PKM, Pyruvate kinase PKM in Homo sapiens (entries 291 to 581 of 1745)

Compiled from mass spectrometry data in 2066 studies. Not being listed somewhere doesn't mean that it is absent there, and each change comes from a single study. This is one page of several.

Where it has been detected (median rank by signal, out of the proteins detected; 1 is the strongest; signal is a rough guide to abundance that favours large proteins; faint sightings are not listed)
  skin-derived mast cells	rank 13 of 4100 (1 study)
  CD34+ hematopoietic stem/progenitor cells	rank 17 of 7000 (1 study)
  paraganglioma	rank 12 of 3500 (1 study)
  monocyte-derived macrophages	rank 12 of 3400 (11 studies, middle half 6 to 14)
  pancreatic stellate cells	rank 10 of 2600 (2 studies, 4 to 17)
  CHP-212 cells	rank 9 of 1900 (1 study)
  AGS cells	rank 15 of 5300 (3 studies, 13 to 16)
  NCI-H2030 cells	rank 16 of 5600 (2 studies, 11 to 20)
  gastric cancer cell lines	rank 18 of 7500 (1 study)
  medulloblastoma tumor	rank 19 of 8300 (1 study)
  SF188 cells	rank 11 of 2800 (1 study)
  triple-negative breast cancer cells	rank 10 of 2300 (1 study)
  C-28/I2 cells	rank 13 of 3800 (1 study)
  RD cells	rank 18 of 7700 (2 studies, 12 to 25)
  cerebral organoids	rank 16 of 5700 (8 studies, middle half 12 to 41)
  intestinal organoid monolayers (Homo sapiens with microbial community)	rank 17 of 6300 (1 study)
  NCI-H838 cells	rank 12 of 3100 (1 study)
  U-937 cells	rank 15 of 4900 (7 studies, 3 to 260)
  H1688 cells	rank 10 of 2200 (1 study)
  BxPC-3 cells	rank 12 of 2800 (4 studies, 1 to 21)
  THP-1 macrophages	rank 15 of 4800 (11 studies, middle half 6 to 22)
  cardiac endothelial cells	rank 20 of 8400 (1 study)
  H1975 cells	rank 12 of 3000 (1 study)
  T24 cells	rank 12 of 3000 (3 studies, 6 to 440)
  cytotrophoblast progenitor cells	rank 12 of 2900 (1 study)
  bone marrow mesenchymal stromal cells	rank 16 of 4800 (2 studies, 8 to 23)
  Ramos cells	rank 15 of 4500 (5 studies, 10 to 23)
  monocyte-derived mature dendritic cells (Homo sapiens with Human alphaherpesvirus 1)	rank 14 of 3900 (1 study)
  NCI-H1650 cells	rank 13 of 3300 (1 study)
  HCA2 fibroblasts	rank 10 of 2000 (1 study)
  CD4+CCR6+ T cells	rank 16 of 5000 (1 study)
  QBI-293 cells	rank 19 of 7000 (1 study)
  lung endothelial cells	rank 21 of 8500 (1 study)
  SUM159PT cells	rank 17 of 5600 (6 studies, 4 to 30)
  air-liquid interface bronchial epithelial cultures (Homo sapiens with Rhinovirus C)	rank 10 of 1900 (1 study)
  SQ20B cells	rank 13 of 3200 (1 study)
  brain microvascular endothelial cells	rank 16 of 4900 (5 studies, 14 to 26)
  differentiated neurons	rank 13 of 3200 (1 study)
  SK-N-SH cells (Homo sapiens with West Nile virus)	rank 13 of 3200 (1 study)
  Burkitt lymphoma tumor	rank 16 of 4900 (1 study)
  MOLM-13 cells	rank 16 of 4800 (4 studies, 11 to 62)
  Caco-2 cells (Homo sapiens with Severe acute respiratory syndrome coronavirus 2)	rank 16 of 5100 (4 studies, 7 to 20)
  MCF7 cells	rank 15 of 4200 (37 studies, middle half 7 to 20)
  SK-HEP-1 cells	rank 14 of 3600 (1 study)
  ERα-CALUX cells	rank 16 of 4700 (1 study)
  OPM-2 cells	rank 21 of 8100 (1 study)
  PLB-985 cells	rank 18 of 5900 (1 study)
  KMS-34 cells	rank 16 of 4700 (1 study)
  brain organoids (Homo sapiens with Oropouche virus)	rank 17 of 5200 (1 study)
  THP-1 cells (Homo sapiens with Mycobacterium marinum)	rank 13 of 3100 (1 study)
  trophoblast stem cells	rank 17 of 5200 (2 studies, 10 to 24)
  colorectal cancer organoids	rank 16 of 4600 (4 studies, 10 to 29)
  SIG-M5 cells	rank 18 of 5800 (1 study)
  MDA-MB-415 cells	rank 15 of 4000 (1 study)
  H9 embryonic stem cells	rank 16 of 4600 (1 study)
  granulosa cells	rank 15 of 4000 (4 studies, 5 to 24)
  bone marrow mesenchymal stem cells	rank 15 of 4000 (3 studies, 6 to 17)
  fibroblasts	rank 18 of 5700 (6 studies, 8 to 30)
  mesenchymal stem cells	rank 16 of 4800 (4 studies, 5 to 160)
  brain endothelial cells	rank 22 of 8500 (1 study)
  RCC4 cells	rank 19 of 6300 (1 study)
  BJ fibroblasts	rank 12 of 2500 (1 study)
  OSU-CLL cells	rank 7 of 840 (1 study)
  HepAD38 cells	rank 16 of 4400 (1 study)
  Huh1 cells	rank 18 of 5900 (2 studies, 18 to 19)
  intervertebral disc (Homo sapiens with Mycobacterium tuberculosis)	rank 9 of 1400 (1 study)
  myospheres	rank 12 of 2500 (1 study)
  kidney tubulointerstitium	rank 20 of 6800 (1 study)
  SK-N-SH cells	rank 14 of 3300 (1 study)
  olfactory bulb	rank 14 of 3000 (2 studies, 12 to 15)
  UPMM3 cells	rank 14 of 3200 (1 study)
  SK-N-SH cells (Homo sapiens with Japanese encephalitis virus)	rank 14 of 3200 (1 study)
  skeletal muscle myotubes	rank 14 of 3400 (2 studies, 9 to 20)
  HT-29 cells	rank 21 of 7100 (6 studies, 7 to 88)
  pancreatic tumor epithelium	rank 14 of 3200 (1 study)
  glioblastoma cells	rank 15 of 3600 (7 studies, 2 to 36)
  kidney endothelial cells	rank 23 of 8500 (1 study)
  dermal lymphatic endothelial cells	rank 17 of 4600 (1 study)
  glioblastoma tumor	rank 14 of 3100 (1 study)
  Jurkat cells	rank 19 of 5600 (19 studies, middle half 14 to 26)
  liver sinusoidal endothelial cells	rank 21 of 6800 (1 study)
  OVSAHO cells	rank 18 of 5000 (1 study)
  monocyte-derived mature dendritic cells	rank 16 of 3900 (1 study)
  MIA PaCa-2 cells	rank 18 of 5200 (12 studies, middle half 8 to 22)
  Purkinje cells	rank 15 of 3400 (1 study)
  HL-60 cells	rank 18 of 4600 (6 studies, 6 to 2900)
  myotubes	rank 13 of 2500 (3 studies, 12 to 21)
  microglia	rank 22 of 7200 (1 study)
  SET-2 cells	rank 20 of 5900 (1 study)
  pericytes (Homo sapiens with Human immunodeficiency virus 1 with Severe acute respiratory syndrome coronavirus 2)	rank 21 of 6500 (1 study)
  U1 cells (Homo sapiens with Human immunodeficiency virus 1)	rank 21 of 6400 (1 study)
  hepatic stellate cells	rank 21 of 6400 (1 study)
  HaCaT cells (Homo sapiens with Human alphaherpesvirus 1)	rank 20 of 5800 (1 study)
  MKN45 cells	rank 13 of 2400 (1 study)
  neural progenitor cells	rank 20 of 5700 (5 studies, 16 to 42)
  iPSC-derived cortical neurons	rank 20 of 5500 (2 studies, 17 to 22)
  iPSC-derived astrocytes (Homo sapiens with JC polyomavirus)	rank 23 of 7600 (1 study)
  2102Ep cells	rank 15 of 3200 (1 study)
  UPMD2 cells	rank 15 of 3200 (1 study)
  oral squamous cell carcinoma tissue	rank 11 of 1700 (1 study)
  MCF7 and T47D cells	rank 23 of 7400 (1 study)
  MelJuSo cells	rank 19 of 5000 (2 studies, 10 to 28)
  HFF cells infected with parasites (Toxoplasma gondii with Homo sapiens)	rank 17 of 4000 (1 study)
  JeKo-1 cells	rank 20 of 5500 (1 study)
  iPSC-derived midbrain progenitor cells	rank 22 of 6700 (1 study)
  Huh7 cells	rank 22 of 6500 (14 studies, middle half 17 to 34)
  H4 neuroglioma cells	rank 16 of 3500 (1 study)
  cerebral cortex	rank 18 of 4600 (6 studies, 1 to 53)
  pericytes (Homo sapiens with Severe acute respiratory syndrome coronavirus 2)	rank 22 of 6500 (1 study)
  HMy2.C1R cells	rank 24 of 7700 (1 study)
  SGBS preadipocytes	rank 14 of 2600 (1 study)
  iPSC-derived neuronal cells	rank 24 of 7600 (1 study)
  HFFF-TERT fibroblasts (Homo sapiens with Human betaherpesvirus 5)	rank 23 of 7000 (2 studies, 15 to 31)
  SK-MEL-239 cells	rank 19 of 4700 (1 study)
  Hs 578T cells	rank 21 of 5600 (2 studies, 16 to 26)
  trophectoderm-like cells	rank 26 of 8600 (1 study)
  SK-N-BE(2) cells (Homo sapiens with Human alphaherpesvirus 3)	rank 21 of 5600 (1 study)
  CD8+ T cell clones	rank 15 of 2800 (1 study)
  patient-derived glioblastoma cells	rank 18 of 4100 (1 study)
  HUVEC	rank 22 of 6000 (7 studies, 10 to 61)
  SNU-423 cells	rank 23 of 6600 (1 study)
  SK-N-BE(2) cells	rank 23 of 6600 (2 studies, 18 to 28)
  GSC456 glioblastoma stem cells	rank 24 of 7000 (1 study)
  ES-2 cells	rank 20 of 4800 (1 study)
  BT12 cells	rank 14 of 2400 (1 study)
  breast cell lines	rank 14 of 2300 (1 study)
  Tig120 fibroblasts	rank 17 of 3500 (1 study)
  neural stem cells	rank 26 of 8400 (2 studies, 19 to 34)
  nasal epithelium ALI culture (Homo sapiens with Severe acute respiratory syndrome coronavirus 2)	rank 19 of 4300 (1 study)
  brown adipocytes	rank 16 of 3100 (1 study)
  embryo	rank 10 of 1200 (1 study)
  HFFF2 cells (Homo sapiens with Human betaherpesvirus 5)	rank 24 of 6800 (1 study)
  brainstem organoids	rank 16 of 3000 (1 study)
  mature monocyte-derived dendritic cells	rank 18 of 3800 (1 study)
  MEL202 R625G-DEG cells	rank 26 of 7900 (1 study)
  foreskin fibroblasts	rank 16 of 3000 (3 studies, 9 to 51)
  MUTZ-3 cells	rank 19 of 4200 (1 study)
  HMEC-1 cells	rank 17 of 3300 (1 study)
  SH-SY5Y cells	rank 25 of 7100 (15 studies, middle half 16 to 32)
  intermediate monocytes	rank 19 of 4100 (1 study)
  iPSC-derived midbrain dopaminergic neurons	rank 24 of 6800 (2 studies, 18 to 31)
  glioma stem cells	rank 25 of 7000 (3 studies, 8 to 240)
  colorectal tumor	rank 19 of 4000 (5 studies, 13 to 43)
  dorsolateral prefrontal cortex	rank 16 of 2800 (1 study)
  LNCaP-abl cells	rank 13 of 1900 (1 study)
  NT2 cells	rank 24 of 6100 (2 studies, 16 to 31)
  UM-UC-3 cells	rank 20 of 4100 (2 studies, 14 to 25)
  iPSC-derived cardiomyocyte differentiation culture	rank 20 of 4400 (1 study)
  MKL-1 cells (Homo sapiens with Merkel cell polyomavirus)	rank 19 of 3900 (1 study)
  NCI-H1975 cells	rank 22 of 5500 (2 studies, 9 to 36)
  HEK293 cells	rank 22 of 5500 (52 studies, middle half 15 to 40)
  3D intestinal model	rank 10 of 1100 (1 study)
  nasal epithelium ALI culture	rank 20 of 4300 (1 study)
  lung tumor	rank 21 of 4700 (5 studies, 8 to 50)
  BT-549 cells	rank 24 of 5900 (4 studies, 13 to 29)
  iPSC-derived neurons	rank 26 of 6800 (6 studies, 6 to 59)
  ReN-derived astrocytes	rank 15 of 2300 (1 study)
  metastatic pancreatic ductal adenocarcinoma tumor	rank 26 of 7000 (1 study)
  anterior lens capsule	rank 23 of 5500 (1 study)
  retina	rank 20 of 4100 (2 studies, 5 to 35)
  3D intestinal model (Homo sapiens with Entamoeba histolytica)	rank 11 of 1200 (1 study)
  SCC61 cells	rank 18 of 3300 (1 study)
  UT-7 cells	rank 24 of 5900 (1 study)
  pancreatic tumor	rank 22 of 5100 (4 studies, 19 to 25)
  tumor	rank 25 of 6200 (1 study)
  vertebra	rank 24 of 5700 (1 study)
  BE(2)-C cells	rank 24 of 5400 (2 studies, 23 to 24)
  iPSC-derived neural cells	rank 29 of 8300 (1 study)
  mammary epithelial and breast cancer cell lines	rank 21 of 4300 (1 study)
  T-REx-293 cells	rank 27 of 7100 (2 studies, 12 to 42)
  CD4+ CAR-T cells	rank 23 of 5100 (1 study)
  peripheral blood mononuclear cells	rank 25 of 5900 (5 studies, 10 to 44)
  pancreatic cancer cells	rank 26 of 6300 (3 studies, 8 to 49)
  pluripotent stem cell-derived neurons	rank 21 of 4100 (1 study)
  AC16 cells	rank 26 of 6500 (2 studies, 13 to 40)
  PeTa cells	rank 20 of 3700 (1 study)
  HFFF2 cells	rank 27 of 6700 (1 study)
  aortic endothelial cells	rank 26 of 6100 (2 studies, 22 to 30)
  A375R cells	rank 25 of 5600 (1 study)
  RERF-LC-KJ cells	rank 19 of 3300 (1 study)
  MEG-01 cells	rank 28 of 7300 (2 studies, 12 to 45)
  alveolar type 2 epithelial cells	rank 17 of 2600 (1 study)
  SK-N-BE(2)-C cells	rank 23 of 4700 (1 study)
  endometrial stromal cells	rank 12 of 1300 (1 study)
  circulating osteoprogenitor cells	rank 18 of 2900 (1 study)
  RMG-1 cells	rank 17 of 2500 (1 study)
  IMR-32 cells	rank 19 of 3200 (1 study)
  SW1710 cells	rank 17 of 2500 (1 study)
  C1R cells	rank 16 of 2200 (1 study)
  melanoma	rank 29 of 7300 (3 studies, 8 to 36)
  pancreatic duct-like organoids	rank 24 of 5200 (2 studies, 18 to 31)
  THP-1 macrophages (Homo sapiens with Vaccinia virus)	rank 29 of 7200 (1 study)
  regulatory T cells	rank 19 of 3100 (1 study)
  MNT-1 cells	rank 26 of 5800 (2 studies, 24 to 28)
  Patu-T cells	rank 18 of 2800 (1 study)
  bladder cancer cell lines	rank 24 of 4900 (1 study)
  Huh7 cells (Homo sapiens with Severe acute respiratory syndrome coronavirus 2)	rank 26 of 5900 (2 studies, 25 to 28)
  cortical organoids	rank 24 of 4800 (5 studies, 4 to 43)
  HGEK-16 gingival keratinocytes (Homo sapiens with Aggregatibacter aphrophilus)	rank 20 of 3300 (1 study)
  neural stem cell spheroids	rank 18 of 2600 (1 study)
  epidermal keratinocytes	rank 19 of 2900 (3 studies, 13 to 59)
  transplanted colon organoids	rank 24 of 4700 (1 study)
  differentiated neural progenitor cells	rank 27 of 5900 (1 study)
  NLF cells	rank 21 of 3600 (1 study)
  monocytes	rank 19 of 2900 (4 studies, 5 to 230)
  induced neurons	rank 27 of 5900 (5 studies, 19 to 64)
  THP-1 cells	rank 24 of 4400 (20 studies, middle half 16 to 38)
  honeycomb cyst airway	rank 21 of 3500 (1 study)
  LNCaP cells	rank 25 of 5000 (8 studies, middle half 12 to 50)
  KKU-100 cells	rank 4 of 130 (1 study)
  LS174T cells	rank 24 of 4700 (2 studies, 13 to 36)
  skin organoid epidermis	rank 30 of 7100 (1 study)
  cerebellum	rank 22 of 3700 (5 studies, 18 to 37)
  astrocytes (Homo sapiens with Severe acute respiratory syndrome coronavirus 2)	rank 27 of 5600 (1 study)
  Caki-1 cells	rank 17 of 2200 (3 studies, 4 to 97)
  MSTO-211H spheroids	rank 7 of 360 (1 study)
  EGI-1 cells	rank 28 of 5800 (1 study)
  skin mast cells	rank 20 of 2900 (1 study)
  ChiPS4 cells	rank 23 of 3900 (1 study)
  HEK293T cells	rank 26 of 4900 (49 studies, middle half 18 to 43)
  prefrontal cortex	rank 15 of 1600 (3 studies, 7 to 15)
  A2780 cells	rank 29 of 6100 (4 studies, 10 to 37)
  left atrium	rank 27 of 5300 (1 study)
  occipital cortex	rank 23 of 3800 (1 study)
  metastatic tumor	rank 17 of 2100 (1 study)
  temporal lobe	rank 23 of 3800 (1 study)
  HCC1937 cells	rank 24 of 4100 (1 study)
  substantia nigra	rank 22 of 3200 (4 studies, 12 to 25)
  iris	rank 20 of 2800 (1 study)
  CHLA-266 cells	rank 20 of 2700 (1 study)
  A431 cells	rank 30 of 6200 (4 studies, 20 to 39)
  2-cell embryo	rank 30 of 6100 (1 study)
  conventional CD4+ T cells	rank 21 of 3000 (1 study)
  Mast97 cells	rank 36 of 8700 (1 study)
  germinal vesicle oocytes	rank 30 of 6000 (1 study)
  induced regulatory T cells	rank 23 of 3500 (1 study)
  induced pluripotent stem cells	rank 32 of 7000 (20 studies, middle half 24 to 68)
  tumor interstitial fluid	rank 14 of 1400 (2 studies, 12 to 17)
  T47D cells	rank 26 of 4300 (8 studies, middle half 18 to 32)
  T cells	rank 24 of 3700 (7 studies, 2 to 34)
  parietal cortex	rank 24 of 3700 (1 study)
  epidermis of skin equivalent	rank 24 of 3700 (1 study)
  HGEK-16 gingival keratinocytes (Homo sapiens with Aggregatibacter actinomycetemcomitans)	rank 23 of 3300 (1 study)
  colon goblet cells	rank 33 of 6800 (1 study)
  hippocampus	rank 26 of 4100 (4 studies, 19 to 110)
  endothelial colony forming cells	rank 37 of 8300 (1 study)
  brain	rank 26 of 4300 (6 studies, 16 to 48)
  right atrium	rank 30 of 5200 (2 studies, 22 to 37)
  bone marrow mesenchymal progenitor cells	rank 24 of 3500 (1 study)
  activated CD4+ T cells	rank 24 of 3400 (1 study)
  dermal microvascular endothelial cells	rank 34 of 6700 (2 studies, 31 to 36)
  pancreatic β-like cell spheroids	rank 20 of 2400 (1 study)
  differentiated SH-SY5Y cells	rank 15 of 1300 (1 study)
  RD cells (Homo sapiens with Enterovirus A71)	rank 21 of 2600 (1 study)
  epiretinal membrane	rank 14 of 1200 (1 study)
  lung microvascular endothelial cells	rank 28 of 4600 (1 study)
  iPS cells	rank 24 of 3400 (5 studies, 17 to 31)
  NBL-S cells	rank 26 of 3900 (1 study)
  pelvis bone marrow	rank 31 of 5500 (1 study)
  MM.1S cells	rank 32 of 5600 (8 studies, middle half 25 to 66)
  chronic lymphocytic leukemia cells	rank 26 of 3800 (3 studies, 22 to 40)
  CD34+ bone marrow cells	rank 27 of 4100 (1 study)
  BT40 cells	rank 29 of 4600 (1 study)
  BPH1 cells	rank 17 of 1600 (1 study)
  stem cell-derived cerebral organoids	rank 32 of 5600 (1 study)
  oral squamous cell carcinoma	rank 29 of 4600 (1 study)
  pleura	rank 32 of 5500 (1 study)
  frontal cortex	rank 26 of 3500 (6 studies, 4 to 44)
  midbrain organoids	rank 28 of 4400 (2 studies, 23 to 34)
  HepG2 cells	rank 33 of 5800 (21 studies, middle half 21 to 51)
  sperm	rank 22 of 2600 (9 studies, middle half 17 to 33)
  high-grade glioma	rank 26 of 3500 (2 studies, 25 to 26)
  motor cortex	rank 24 of 3000 (1 study)
  VL-17A cells	rank 34 of 6100 (1 study)
  umbilical vein endothelial cells	rank 28 of 4100 (6 studies, 10 to 52)
  white matter	rank 20 of 2000 (6 studies, 15 to 130)
  LNCaP AI cells	rank 36 of 6700 (1 study)
  peripheral blood leukocytes	rank 28 of 4100 (1 study)
  adipose tissue mast cells	rank 24 of 3000 (1 study)
  blood neutrophils	rank 26 of 3500 (10 studies, middle half 24 to 70)
  1BR3-hTERT cells	rank 38 of 7400 (1 study)
  pelvis	rank 33 of 5400 (1 study)
  SK-MEL-147 cells	rank 40 of 8000 (1 study)
  OVCAR-8 cells	rank 29 of 4100 (2 studies, 27 to 31)
  KYSE-270 cells	rank 41 of 8300 (1 study)
  KG-1a cells	rank 35 of 6000 (1 study)
  AML blasts	rank 34 of 5800 (2 studies, 26 to 43)
  MOLT-4 cells	rank 34 of 5600 (2 studies, 28 to 40)
  coronary artery endothelial cells	rank 28 of 3900 (4 studies, 24 to 32)
  iPSC-derived cardiomyocytes	rank 31 of 4600 (8 studies, middle half 11 to 61)
  oocytes	rank 20 of 1900 (1 study)